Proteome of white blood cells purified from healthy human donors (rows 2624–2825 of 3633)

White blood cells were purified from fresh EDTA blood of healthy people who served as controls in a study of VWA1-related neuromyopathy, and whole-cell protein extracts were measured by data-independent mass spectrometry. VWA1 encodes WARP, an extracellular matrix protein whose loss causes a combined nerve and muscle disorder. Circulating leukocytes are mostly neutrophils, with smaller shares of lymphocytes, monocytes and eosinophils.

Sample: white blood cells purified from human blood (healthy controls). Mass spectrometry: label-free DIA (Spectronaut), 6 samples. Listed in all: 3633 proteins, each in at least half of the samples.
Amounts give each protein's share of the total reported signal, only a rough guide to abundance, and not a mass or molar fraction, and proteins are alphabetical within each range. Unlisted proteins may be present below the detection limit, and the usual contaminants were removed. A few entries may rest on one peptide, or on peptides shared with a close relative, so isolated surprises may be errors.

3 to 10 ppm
gene name	accession	protein
ACADSB	P45954	Short/branched chain specific acyl-CoA dehydrogenase, mitochondrial
ACO1	P21399	Cytoplasmic aconitate hydratase
ACTR10	Q9NZ32	Actin-related protein 10
AGFG1	P52594	Arf-GAP domain and FG repeat-containing protein 1
AIMP1	Q12904	Aminoacyl tRNA synthase complex-interacting multifunctional protein 1
AKAP8L	Q9ULX6	A-kinase anchor protein 8-like
AKT1	P31749	RAC-alpha serine/threonine-protein kinase
ALYREF	Q86V81	THO complex subunit 4
ANK1	P16157	Ankyrin-1
APOBEC3G	Q9HC16	DNA dC->dU-editing enzyme APOBEC-3G
APOC1	P02654	Apolipoprotein C-I
ARF6	P62330	ADP-ribosylation factor 6
ARL3	P36405	ADP-ribosylation factor-like protein 3
ARPC1A	Q92747	Actin-related protein 2/3 complex subunit 1A
ATP5F1D	P30049	ATP synthase F(1) complex subunit delta, mitochondrial
BAG1	Q99933	BAG family molecular chaperone regulator 1
BAK1	Q16611	Bcl-2 homologous antagonist/killer
BAZ1B	Q9UIG0	Tyrosine-protein kinase BAZ1B
BET1	O15155	BET1 homolog
BICD2	Q8TD16	Protein bicaudal D homolog 2
BMX	P51813	Cytoplasmic tyrosine-protein kinase BMX
BPGM	P07738	Bisphosphoglycerate mutase
BRK1	Q8WUW1	Protein BRICK1
BZW2	Q9Y6E2	eIF5-mimic protein 1
C1QC	P02747	Complement C1q subcomponent subunit C
CA13	Q8N1Q1	Carbonic anhydrase 13
CALCOCO1	Q9P1Z2	Calcium-binding and coiled-coil domain-containing protein 1
CCM2	Q9BSQ5	Cerebral cavernous malformations 2 protein
CCR4	P51679	C-C chemokine receptor type 4
CDK11B/CDK11A	P21127	Cyclin-dependent kinase 11B
CEACAM3	P40198	Cell adhesion molecule CEACAM3
CIB1	Q99828	Calcium and integrin-binding protein 1
COMMD1	Q8N668	COMM domain-containing protein 1
COPS7B	Q9H9Q2	COP9 signalosome complex subunit 7b
CPSF6	Q16630	Cleavage and polyadenylation specificity factor subunit 6
CUL1	Q13616	Cullin-1
CWC22	Q9HCG8	Pre-mRNA-splicing factor CWC22 homolog
CYRIA	Q9H0Q0	CYFIP-related Rac1 interactor A
DDX18	Q9NVP1	ATP-dependent RNA helicase DDX18
DDX23	Q9BUQ8	Probable ATP-dependent RNA helicase DDX23
DEGS1	O15121	Sphingolipid delta(4)-desaturase DES1
DMAP1	Q9NPF5	DNA methyltransferase 1-associated protein 1
DOK1	Q99704	Docking protein 1
DR1	Q01658	Protein Dr1
DSP	P15924	Desmoplakin
DUSP23	Q9BVJ7	Dual specificity protein phosphatase 23
ECM1	Q16610	Extracellular matrix protein 1
EGF	P01133	Pro-epidermal growth factor
EHBP1L1	Q8N3D4	EH domain-binding protein 1-like protein 1
ELOB	Q15370	Elongin-B
EMP3	P54852	Epithelial membrane protein 3
ERMP1	Q7Z2K6	Endoplasmic reticulum metallopeptidase 1
FAF2	Q96CS3	FAS-associated factor 2
FAM174A	Q8TBP5	Membrane protein FAM174A
FBXO6	Q9NRD1	F-box only protein 6
FBXO7	Q9Y3I1	F-box only protein 7
FCN2	Q15485	Ficolin-2
GATD1	Q8NB37	Glutamine amidotransferase-like class 1 domain-containing protein 1
GBF1	Q92538	Golgi-specific brefeldin A-resistance guanine nucleotide exchange factor 1
GIMAP7	Q8NHV1	GTPase IMAP family member 7
GNPNAT1	Q96EK6	Glucosamine 6-phosphate N-acetyltransferase
GOLGA2	Q08379	Golgin subfamily A member 2
GOLGA3	Q08378	Golgin subfamily A member 3
GSK3B	P49841	Glycogen synthase kinase-3 beta
GSTZ1	O43708	Maleylacetoacetate isomerase
HDHD3	Q9BSH5	Haloacid dehalogenase-like hydrolase domain-containing protein 3
HIP1	O00291	Huntingtin-interacting protein 1
HLA-DPB1	P04440	HLA class II histocompatibility antigen, DP beta 1 chain
HSD17B8	Q92506	(3R)-3-hydroxyacyl-CoA dehydrogenase
HSPA4L	O95757	Heat shock 70 kDa protein 4L
HTT	P42858	Huntingtin
HYPK	Q9NX55	Huntingtin-interacting protein K
IGHV3-15/IGHV3-73/IGHV3-72	A0A0B4J1V0	Immunoglobulin heavy variable 3-15
IK	Q13123	Protein Red
INPP5A	Q14642	Inositol polyphosphate-5-phosphatase A
INPPL1	O15357	Phosphatidylinositol 3,4,5-trisphosphate 5-phosphatase 2
IP6K1	Q92551	Inositol hexakisphosphate kinase 1
IRF5	Q13568	Interferon regulatory factor 5
ITPKB	P27987	Inositol-trisphosphate 3-kinase B
JAGN1	Q8N5M9	Protein jagunal homolog 1
KDELR1	P24390	ER lumen protein-retaining receptor 1
KNG1	P01042	Kininogen-1
KRAS	P01116	GTPase KRas
KRTCAP2	Q8N6L1	Dolichyl-diphosphooligosaccharide--protein glycosyltransferase subunit KCP2
KYAT3	Q6YP21	Kynurenine--oxoglutarate transaminase 3
LACTB2	Q53H82	Endoribonuclease LACTB2
LIG3	P49916	DNA ligase 3
LRRFIP1	Q32MZ4	Leucine-rich repeat flightless-interacting protein 1
LSM12	Q3MHD2	Protein LSM12
LYAR	Q9NX58	Cell growth-regulating nucleolar protein
LYPLA2	O95372	Acyl-protein thioesterase 2
MADD	Q8WXG6	MAP kinase-activating death domain protein
MARCKSL1	P49006	MARCKS-related protein
MARS1	P56192	Methionine--tRNA ligase, cytoplasmic
MAU2	Q9Y6X3	MAU2 chromatid cohesion factor homolog
MAVS	Q7Z434	Mitochondrial antiviral-signaling protein
MCM3	P25205	DNA replication licensing factor MCM3
MCM5	P33992	DNA replication licensing factor MCM5
MDP1	Q86V88	Magnesium-dependent phosphatase 1
MFAP1	P55081	Microfibrillar-associated protein 1
MFN2	O95140	Mitofusin-2
MLC1	Q15049	Membrane protein MLC1
MRPL55	Q7Z7F7	Large ribosomal subunit protein mL55
MT-CO2	P00403	Cytochrome c oxidase subunit 2
MTX1	Q13505	Metaxin-1
NDRG1	Q92597	Protein NDRG1
NMT1	P30419	Glycylpeptide N-tetradecanoyltransferase 1
NOP10	Q9NPE3	H/ACA ribonucleoprotein complex subunit 3
NRBP1	Q9UHY1	Nuclear receptor-binding protein
NSDHL	Q15738	Sterol-4-alpha-carboxylate 3-dehydrogenase, decarboxylating
OCIAD2	Q56VL3	OCIA domain-containing protein 2
PAPSS2	O95340	Bifunctional 3'-phosphoadenosine 5'-phosphosulfate synthase 2
PARP9	Q8IXQ6	Protein mono-ADP-ribosyltransferase PARP9
PCIF1	Q9H4Z3	mRNA (2'-O-methyladenosine-N(6)-)-methyltransferase
PCK2	Q16822	Phosphoenolpyruvate carboxykinase [GTP], mitochondrial
PCSK6	P29122	Proprotein convertase subtilisin/kexin type 6
PDE6D	O43924	Retinal rod rhodopsin-sensitive cGMP 3',5'-cyclic phosphodiesterase subunit delta
PDK1	Q15118	[Pyruvate dehydrogenase (acetyl-transferring)] kinase isozyme 1, mitochondrial
PDP1	Q9P0J1	[Pyruvate dehydrogenase [acetyl-transferring]]-phosphatase 1, mitochondrial
PEA15	Q15121	Astrocytic phosphoprotein PEA-15
PFKFB4	Q16877	6-phosphofructo-2-kinase/fructose-2,6-bisphosphatase 4
PI4KA	P42356	Phosphatidylinositol 4-kinase alpha
PIK3CD	O00329	Phosphatidylinositol 4,5-bisphosphate 3-kinase catalytic subunit delta isoform
PIK3R6	Q5UE93	Phosphoinositide 3-kinase regulatory subunit 6
PITRM1	Q5JRX3	Presequence protease, mitochondrial
PLCG1	P19174	1-phosphatidylinositol 4,5-bisphosphate phosphodiesterase gamma-1
PLRG1	O43660	Pleiotropic regulator 1
PPP1R12C	Q9BZL4	Protein phosphatase 1 regulatory subunit 12C
PPP2R5E	Q16537	Serine/threonine-protein phosphatase 2A 56 kDa regulatory subunit epsilon isoform
PRRC1	Q96M27	Protein PRRC1
PRRC2C	Q9Y520	Protein PRRC2C
PSMD2	Q13200	26S proteasome non-ATPase regulatory subunit 2
PSMD4	P55036	26S proteasome non-ATPase regulatory subunit 4
Q6ZSR9	Q6ZSR9	Uncharacterized protein FLJ45252
RAB24	Q969Q5	Ras-related protein Rab-24
RAB4B	P61018	Ras-related protein Rab-4B
RBMS1/RBMS3	P29558	RNA-binding motif, single-stranded-interacting protein 1
RCC1L	Q96I51	RCC1-like G exchanging factor-like protein
REPS1	Q96D71	RalBP1-associated Eps domain-containing protein 1
RERE	Q9P2R6	Arginine-glutamic acid dipeptide repeats protein
RIGI	O95786	Antiviral innate immune response receptor RIG-I
RIN3	Q8TB24	Ras and Rab interactor 3
RIPK1	Q13546	Receptor-interacting serine/threonine-protein kinase 1
RNF123	Q5XPI4	E3 ubiquitin-protein ligase RNF123
RPA2	P15927	Replication protein A 32 kDa subunit
RPS27	P42677	Small ribosomal subunit protein eS27
RTRAF	Q9Y224	RNA transcription, translation and transport factor protein
SCYL2	Q6P3W7	SCY1-like protein 2
SF3A3	Q12874	Splicing factor 3A subunit 3
SH3BP2	P78314	SH3 domain-binding protein 2
SKAP1	Q86WV1	Src kinase-associated phosphoprotein 1
SKIC2	Q15477	Superkiller complex protein 2
SLAIN2	Q9P270	SLAIN motif-containing protein 2
SLC18A2	Q05940	Synaptic vesicular amine transporter
SLC27A4	Q6P1M0	Long-chain fatty acid transport protein 4
SLC35D3	Q5M8T2	Solute carrier family 35 member D3
SLC4A1AP	Q9BWU0	Kanadaptin
SMTN	P53814	Smoothelin
SNRNP40	Q96DI7	U5 small nuclear ribonucleoprotein 40 kDa protein
SNRPC	P09234	U1 small nuclear ribonucleoprotein C
SNX2	O60749	Sorting nexin-2
SP110	Q9HB58	Sp110 nuclear body protein
SPAG9	O60271	C-Jun-amino-terminal kinase-interacting protein 4
SPRYD4	Q8WW59	SPRY domain-containing protein 4
SRPRA	P08240	Signal recognition particle receptor subunit alpha
STX4	Q12846	Syntaxin-4
SYMPK	Q92797	Symplekin
TAPT1	Q6NXT6	Transmembrane anterior posterior transformation protein 1 homolog
TBC1D1	Q86TI0	TBC1 domain family member 1
TBC1D10B	Q4KMP7	TBC1 domain family member 10B
TBC1D13	Q9NVG8	TBC1 domain family member 13
TBC1D15	Q8TC07	TBC1 domain family member 15
TBC1D23	Q9NUY8	TBC1 domain family member 23
TBCC	Q15814	Tubulin-specific chaperone C
TERF2	Q15554	Telomeric repeat-binding factor 2
TFPI	P10646	Tissue factor pathway inhibitor
THOC2	Q8NI27	THO complex subunit 2
TIAL1	Q01085	Nucleolysin TIAR
TMED2	Q15363	Transmembrane emp24 domain-containing protein 2
TMEM68	Q96MH6	DGAT1/2-independent enzyme synthesizing storage lipids
TNFAIP2	Q03169	Tumor necrosis factor alpha-induced protein 2
TNFRSF10C	O14798	Tumor necrosis factor receptor superfamily member 10C
TOMM20	Q15388	Mitochondrial import receptor subunit TOM20 homolog
TOMM22	Q9NS69	Mitochondrial import receptor subunit TOM22 homolog
TP53RK	Q96S44	EKC/KEOPS complex subunit TP53RK
TRAPPC2/TRAPPC2B	P0DI81	Trafficking protein particle complex subunit 2
TRIM28	Q13263	Transcription intermediary factor 1-beta
TSNAX	Q99598	Translin-associated protein X
TTPAL	Q9BTX7	Alpha-tocopherol transfer protein-like
UBE2R2	Q712K3	Ubiquitin-conjugating enzyme E2 R2
UBQLN1	Q9UMX0	Ubiquilin-1
USP47	Q96K76	Ubiquitin carboxyl-terminal hydrolase 47
VCAN	P13611	Versican core protein
VPS33A	Q96AX1	Vacuolar protein sorting-associated protein 33A
VPS39	Q96JC1	Vam6/Vps39-like protein
VPS41	P49754	Vacuolar protein sorting-associated protein 41 homolog
VTI1B	Q9UEU0	Vesicle transport through interaction with t-SNAREs homolog 1B
WDR11	Q9BZH6	WD repeat-containing protein 11
WDR37	Q9Y2I8	WD repeat-containing protein 37
WDR91	A4D1P6	WD repeat-containing protein 91
XYLT2	Q9H1B5	Xylosyltransferase 2
ZNF207	O43670	BUB3-interacting and GLEBS motif-containing protein ZNF207